Drosophila melanogaster Uncharacterized protein, isoform B (Nirvana) [Q8IQT4]

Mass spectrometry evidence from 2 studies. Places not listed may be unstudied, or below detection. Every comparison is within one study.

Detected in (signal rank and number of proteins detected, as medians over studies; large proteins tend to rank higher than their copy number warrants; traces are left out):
prepupa: rank 4600 of 6900 (1 study)

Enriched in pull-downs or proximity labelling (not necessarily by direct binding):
hangover-FLAG anti-FLAG IP vs untagged control anti-FLAG IP, in nuclear extracts of Drosophila S2 cells: 5.2-fold (n=3)
hangover-GFP anti-GFP IP vs untagged control anti-GFP IP, in nuclear extracts of Drosophila S2 cells: quantified only in hangover-GFP IP (n=3)